# Trypanosoma cruzi Tc00.1047053506825.210 – Damage-control phosphatase ARMT1-like metal-binding domain-containing protein

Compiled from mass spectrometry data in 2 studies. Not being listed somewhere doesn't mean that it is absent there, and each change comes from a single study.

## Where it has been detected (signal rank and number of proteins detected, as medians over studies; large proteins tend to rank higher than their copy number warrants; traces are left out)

- cultured cells: rank 390 of 1900 (1 study)
- cultured cells: rank 800 of 1900 (1 study)
- epimastigotes: rank 1700 of 7500 (1 study)
- amastigotes: rank 1500 of 4700 (1 study)
- trypomastigotes: rank 2000 of 3400 (1 study)